== ZEAMMB73_Zm00001d047477 Nascent polypeptide-associated complex alpha subunit-like protein, Zea mays [A0A1D6PAA6] ==

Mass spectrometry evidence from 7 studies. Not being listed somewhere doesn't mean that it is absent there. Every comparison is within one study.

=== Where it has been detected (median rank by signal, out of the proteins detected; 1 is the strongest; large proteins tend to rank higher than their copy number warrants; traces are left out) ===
* root (Zea mays with Herbaspirillum seropedicae)  rank 150 of 1000 (1 study)
* leaf  rank 200 of 1500 (1 study)
* leaf (Zea mays with Bipolaris maydis)  rank 220 of 680 (1 study)
* root  rank 460 of 1600 (2 studies, 250 to 670)

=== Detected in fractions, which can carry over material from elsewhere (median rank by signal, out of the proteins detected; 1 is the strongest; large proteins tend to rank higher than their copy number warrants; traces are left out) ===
* root, soluble fraction  rank 110 of 1100 (1 study)
* leaf, depleted of abundant proteins  rank 420 of 2100 (1 study)

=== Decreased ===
* RuBisCO-depleted leaf extracts of maize inbred B73; drought (10 days) vs well-watered, in inbred B73: 2.8x (n=3)